== Cer 19:1;O2/24:1 ==

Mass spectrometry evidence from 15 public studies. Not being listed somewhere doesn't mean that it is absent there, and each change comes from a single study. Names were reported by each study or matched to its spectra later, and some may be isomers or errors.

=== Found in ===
blood plasma (Homo sapiens)  2 studies
blood plasma (Mus musculus)  2 studies
skeletal muscle (Danio rerio)  1 study
subcutaneous adipose tissue (Homo sapiens)  1 study
visceral adipose tissue (Homo sapiens)  1 study
bone (Homo sapiens)  1 study
aortic valve (Homo sapiens)  1 study
blood (Homo sapiens)  1 study
HT-1080 cells (Homo sapiens)  1 study
brain (Mus musculus)  1 study
brown adipose tissue (Mus musculus)  1 study
small intestine (Mus musculus)  1 study
heart (Mus musculus)  1 study
liver (Mus musculus)  1 study
mPDAC1 cells (Mus musculus)  1 study
pancreatic cancer cells (Mus musculus)  1 study
bone marrow-derived macrophages (Mus musculus)  1 study

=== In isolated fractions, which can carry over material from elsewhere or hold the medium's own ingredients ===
kidney cortex, mitochondria (Rattus norvegicus)  1 study

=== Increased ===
fibrotic vs mildly diseased section, in tricuspid aortic valve tissue from female patients with fibro-calcific aortic valve disease: 3.3× (n=6)
calcific vs mildly diseased section, in tricuspid aortic valve tissue from female patients with fibro-calcific aortic valve disease: 4× (n=6)
calcific vs mildly diseased section, in tricuspid aortic valve tissue from male patients with fibro-calcific aortic valve disease: 2× (n=8)
calcific vs mildly diseased section, in bicuspid aortic valve tissue from female patients with fibro-calcific aortic valve disease: 3.3× (n=4)
calcific vs mildly diseased section, in bicuspid aortic valve tissue from male patients with fibro-calcific aortic valve disease: 2.1× (n=4)

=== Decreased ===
lipid-depleted vs lipid-replete serum, in RPMI, in KrasG12D; Trp53-null mouse pancreatic ductal adenocarcinoma cells (mPDAC1) cultured in RPMI-1640: 3× (n=3)